# Prxl2a – Peroxiredoxin-like 2A in Mus musculus (entries 1 to 195 of 390)

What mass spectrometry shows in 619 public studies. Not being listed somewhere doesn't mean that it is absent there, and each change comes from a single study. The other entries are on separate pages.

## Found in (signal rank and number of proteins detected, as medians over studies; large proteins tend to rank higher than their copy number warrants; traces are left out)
gonadal adipose tissue  rank 160 of 6400 (1 study)
KPK cells  rank 120 of 3700 (1 study)
gonadal white adipocytes  rank 190 of 7600 (1 study)
astrocytes  rank 230 of 6800 (2 studies, 140 to 330)
Paneth cells (Mus musculus with Salmonella enterica)  rank 250 of 4600 (1 study)
Paneth cells  rank 270 of 4600 (1 study)
gonadal white adipose tissue  rank 140 of 1000 (1 study)
adipose tissue  rank 370 of 6500 (1 study)
epididymal white adipose tissue  rank 330 of 4800 (5 studies, 160 to 720)
dorsal root ganglion  rank 440 of 7900 (3 studies, 420 to 980)
brown adipose tissue  rank 320 of 4300 (11 studies, middle half 280 to 370)
cortical GFP-negative cells  rank 330 of 3900 (2 studies, 180 to 480)
brain endothelial cells  rank 340 of 4300 (5 studies, 130 to 1800)
intestinal crypt (Paneth cell-enriched)  rank 190 of 1000 (1 study)
reticulocytes  rank 270 of 2000 (1 study)
subcutaneous white adipose tissue  rank 480 of 6100 (3 studies, 210 to 800)
skeletal muscle fibers  rank 300 of 1800 (1 study)
3T3-L1 adipocytes  rank 340 of 2200 (1 study)
hippocampal neurons  rank 640 of 7300 (2 studies, 500 to 780)
testis  rank 560 of 5200 (9 studies, middle half 380 to 630)
round spermatids  rank 640 of 6100 (2 studies, 630 to 660)
cultured hippocampal neurons  rank 570 of 4400 (1 study)
soleus muscle  rank 560 of 4200 (7 studies, 230 to 1300)
ventral tegmental area  rank 520 of 3200 (1 study)
ear dermis  rank 400 of 2000 (1 study)
back skin dermis  rank 400 of 1900 (1 study)
tendon  rank 560 of 3600 (1 study)
paw skin  rank 800 of 6900 (2 studies, 750 to 860)
muscle  rank 590 of 3500 (1 study)
cerebellum  rank 600 of 3600 (11 studies, middle half 510 to 1200)
glomerular endothelial cells  rank 640 of 4000 (1 study)
cerebral microvessels  rank 490 of 2300 (1 study)
forebrain  rank 730 of 4700 (2 studies, 270 to 1200)
subcutaneous adipose tissue  rank 880 of 6200 (2 studies, 120 to 1600)
rod photoreceptors  rank 360 of 1100 (1 study)
glomeruli  rank 1100 of 9700 (1 study)
muscle-tendon junction  rank 670 of 3400 (1 study)
AML12 cells  rank 740 of 4100 (3 studies, 700 to 2000)
kidney  rank 790 of 4600 (25 studies, middle half 630 to 1100)
mixed forebrain culture  rank 690 of 3300 (1 study)
brainstem  rank 850 of 5000 (2 studies, 650 to 1100)
kidney glomerulus  rank 1100 of 8800 (1 study)
submandibular gland  rank 760 of 3900 (1 study)
intestinal villus  rank 390 of 1000 (1 study)
primary neurons  rank 1200 of 9200 (1 study)
visceral adipose tissue  rank 970 of 6300 (2 studies, 110 to 1800)
KP-1 cells  rank 740 of 3600 (1 study)
hippocampus  rank 830 of 4200 (45 studies, middle half 650 to 1200)
pancreatic cancer organoids  rank 930 of 5100 (1 study)
kidney medullary cells  rank 850 of 4200 (1 study)
hypothalamus  rank 840 of 3900 (9 studies, middle half 500 to 1100)
sciatic nerve  rank 1100 of 6400 (5 studies, 1000 to 1800)
circle of Willis  rank 860 of 4000 (1 study)
dentate gyrus granule cell layer  rank 840 of 3700 (1 study)
sperm  rank 910 of 4200 (3 studies, 680 to 1300)
hippocampal slice culture  rank 600 of 1800 (1 study)
neural retina  rank 1100 of 6200 (2 studies, 390 to 1900)
thalamus  rank 1000 of 5200 (2 studies, 800 to 1300)
retina  rank 800 of 3100 (15 studies, middle half 640 to 850)
corpus callosum  rank 1000 of 5100 (2 studies, 650 to 1400)
cortex  rank 860 of 3400 (4 studies, 550 to 1800)
aorta  rank 990 of 4200 (2 studies, 960 to 1000)
skeletal muscle  rank 900 of 3300 (13 studies, middle half 870 to 1200)
brain  rank 1100 of 4400 (41 studies, middle half 740 to 1300)
intestinal organoids  rank 1100 of 4600 (3 studies, 840 to 1200)
hepatocytes  rank 1000 of 3900 (5 studies, 560 to 2500)
liver  rank 1100 of 4800 (83 studies, middle half 940 to 1400)
olfactory bulb  rank 990 of 3600 (3 studies, 560 to 2200)
intestine  rank 1300 of 6000 (4 studies, 640 to 3700)
kidney tubules  rank 1300 of 6100 (2 studies, 1200 to 1400)
forebrain excitatory neurons  rank 1200 of 4700 (1 study)
tibialis anterior muscle  rank 900 of 2800 (1 study)
heart left ventricle  rank 1200 of 4600 (4 studies, 820 to 2700)
jejunum  rank 1200 of 4500 (4 studies, 620 to 1300)
cerebral cortex  rank 1200 of 4500 (15 studies, middle half 970 to 1700)
medial forebrain bundle  rank 660 of 1500 (1 study)
hippocampal CA pyramidal cell layer  rank 1100 of 3800 (1 study)
kidney (Mus musculus with Mouse kidney parvovirus)  rank 800 of 2100 (1 study)
Hepa 1-6 cells  rank 1600 of 7800 (1 study)
spermatocytes  rank 1500 of 7000 (1 study)
prefrontal cortex  rank 1400 of 5600 (4 studies, 690 to 1700)
gastrocnemius muscle  rank 1100 of 3400 (5 studies, 950 to 1500)
CGR8 cells  rank 1400 of 6000 (1 study)
nucleus accumbens  rank 770 of 1700 (4 studies, 570 to 870)
cardiomyocytes  rank 1200 of 3900 (2 studies, 1100 to 1300)
cardiac outflow tract  rank 1500 of 6200 (1 study)
metaphase II oocytes  rank 770 of 1600 (1 study)
embryo  rank 1400 of 5400 (2 studies, 1200 to 1600)
striatum  rank 1400 of 5400 (8 studies, middle half 1200 to 1800)
germinal vesicle oocytes  rank 1200 of 3800 (2 studies, 790 to 1600)
primary hepatocytes  rank 1400 of 4900 (2 studies, 1000 to 1700)
ventral mesencephalon  rank 750 of 1500 (1 study)
kidney cortex  rank 810 of 1700 (1 study)
1-cell embryo  rank 780 of 1500 (1 study)
bone marrow  rank 1600 of 6200 (3 studies, 1500 to 1900)
reprogrammed hepatocytes  rank 1200 of 3800 (1 study)
2-cell embryo  rank 760 of 1500 (1 study)
small intestine  rank 1400 of 5200 (3 studies, 140 to 2800)
stomach  rank 1800 of 7700 (3 studies, 1200 to 2200)
cortical neurons  rank 1500 of 5500 (7 studies, 310 to 2100)
spinal cord  rank 1200 of 3300 (5 studies, 280 to 1700)
pulmonary artery smooth muscle cells  rank 970 of 2200 (1 study)
midbrain  rank 1500 of 5100 (1 study)
Th2 cells  rank 1800 of 7200 (2 studies, 940 to 2600)
GT1-7 cells  rank 1300 of 3700 (1 study)
small intestine epithelium  rank 1400 of 4200 (2 studies, 1300 to 1400)
pancreas  rank 1800 of 7400 (2 studies, 1500 to 2100)
splenic red pulp macrophages  rank 1700 of 6400 (1 study)
MII oocytes  rank 1500 of 5200 (2 studies, 1000 to 2000)
suprachiasmatic nucleus  rank 820 of 1500 (1 study)
lung adenocarcinoma cells  rank 1600 of 5500 (1 study)
cortical cultures  rank 1400 of 4200 (1 study)
MIN6 cells  rank 2000 of 8300 (1 study)
aortic root  rank 1100 of 2400 (1 study)
pancreatic islets  rank 1700 of 5900 (5 studies, 710 to 2900)
late 1-cell embryo  rank 1600 of 5200 (2 studies, 1200 to 2000)
pancreatic cancer cells  rank 1800 of 7100 (1 study)
caudate putamen  rank 840 of 1500 (1 study)
cone photoreceptors  rank 740 of 1100 (1 study)
skin  rank 1100 of 2600 (3 studies, 840 to 1700)
dentate gyrus  rank 1600 of 4700 (1 study)
hippocampal graft (Homo sapiens with Mus musculus)  rank 2000 of 7600 (1 study)
inhibitory forebrain neurons  rank 1400 of 3800 (1 study)
marginal zone B cells  rank 1600 of 4900 (1 study)
splenic marginal zone B cells  rank 1600 of 4900 (1 study)
diaphragm  rank 1800 of 6100 (1 study)
blastocyst  rank 1600 of 4300 (4 studies, 830 to 3100)
microglia  rank 1800 of 5600 (10 studies, middle half 1400 to 2000)
ovary  rank 2000 of 6900 (2 studies, 1400 to 2600)
superior mesenteric artery  rank 1200 of 2400 (1 study)
quadriceps muscle  rank 1400 of 3100 (3 studies, 1200 to 1400)
spleen  rank 2000 of 6600 (11 studies, middle half 1700 to 2300)
frontal cortex  rank 1800 of 5400 (2 studies, 1300 to 2300)
cortical cultures (Mus musculus with Human alphaherpesvirus 1)  rank 1600 of 4100 (1 study)
Purkinje cells  rank 1300 of 2600 (1 study)
oocytes  rank 1500 of 3700 (3 studies, 1000 to 3600)
right ventricle  rank 1700 of 4900 (3 studies, 850 to 2900)
rectus femoris muscle  rank 1300 of 2700 (1 study)
sublingual gland  rank 1600 of 3900 (1 study)
B16 cells  rank 1900 of 5600 (1 study)
late 2-cell embryo  rank 1900 of 5200 (2 studies, 1700 to 2100)
heart  rank 1700 of 4500 (21 studies, middle half 1400 to 2000)
embryonic cerebral cortex  rank 2000 of 6200 (2 studies, 1300 to 2700)
pancreatic epithelial cells  rank 1900 of 5400 (1 study)
small cell lung cancer cells  rank 2000 of 5700 (1 study)
lens  rank 1400 of 3100 (2 studies, 1100 to 1800)
lung  rank 2100 of 6300 (15 studies, middle half 1400 to 2800)
left ventricle  rank 1800 of 4900 (4 studies, 840 to 2900)
alveolar macrophages  rank 1700 of 4000 (1 study)
back skin  rank 1600 of 3600 (1 study)
B cells  rank 2100 of 6000 (3 studies, 1800 to 3700)
4-cell embryo  rank 1500 of 3300 (2 studies, 850 to 2200)
mIMCD3 cells  rank 2000 of 5400 (1 study)
EpH4 cells  rank 1200 of 1800 (1 study)
thoracic aorta  rank 2400 of 7900 (1 study)
neuroblastoma tumor  rank 2500 of 8200 (2 studies, 1300 to 3700)
triceps brachii muscle  rank 1200 of 2000 (1 study)
motor cortex  rank 1300 of 2100 (1 study)
spleen B cells  rank 2100 of 5900 (2 studies, 2100 to 2200)
spermatogonia  rank 2400 of 7300 (1 study)
full-grown oocytes  rank 1700 of 3800 (2 studies, 1500 to 1900)
medial prefrontal cortex  rank 1400 of 2400 (1 study)
right atrium  rank 2100 of 5500 (2 studies, 1800 to 2500)
cultured microglia  rank 2400 of 7000 (1 study)
embryo head  rank 2500 of 7400 (1 study)
IMG microglial cells  rank 2500 of 7700 (2 studies, 2400 to 2600)
left atrium  rank 2100 of 5300 (2 studies, 1800 to 2400)
pelvis  rank 2300 of 6100 (1 study)
glomerulus  rank 2100 of 5100 (4 studies, 530 to 3200)
hepatoma cells  rank 2700 of 8600 (1 study)
liver-recruited macrophages  rank 2000 of 4600 (1 study)
forearm bone  rank 2400 of 6400 (1 study)
cecum  rank 1900 of 4200 (1 study)
8-cell embryo  rank 1700 of 3400 (2 studies, 900 to 2600)
Y1 cells  rank 1800 of 3400 (1 study)
thymus  rank 2700 of 7900 (2 studies, 2100 to 3400)
activated B cells  rank 2700 of 7800 (2 studies, 2400 to 3000)
femur  rank 2500 of 6200 (1 study)
lung fibroblasts  rank 2700 of 7100 (1 study)
colon epithelium (Mus musculus with Citrobacter rodentium)  rank 2600 of 6300 (1 study)
blood myeloid cells  rank 2500 of 6000 (1 study)
RAW264.7 cells  rank 2000 of 3800 (4 studies, 860 to 3100)
gastric epithelial cells  rank 2200 of 4400 (1 study)
cortico-hippocampal neurons  rank 2100 of 3800 (1 study)
immortalized macrophages  rank 2400 of 4900 (1 study)
pluripotent stem cells  rank 2800 of 7000 (1 study)
forepaw  rank 2000 of 3500 (1 study)
iKras PDAC cells  rank 2500 of 5100 (1 study)
LM3 cells  rank 2600 of 5800 (1 study)
nucleus pulposus  rank 2300 of 4300 (1 study)
large intestine  rank 3000 of 7300 (1 study)
calvaria  rank 2400 of 4600 (1 study)
cancer-associated fibroblasts  rank 2600 of 5500 (1 study)
podocytes  rank 2100 of 3500 (1 study)
embryonic stem cells  rank 2800 of 6200 (10 studies, middle half 2400 to 4200)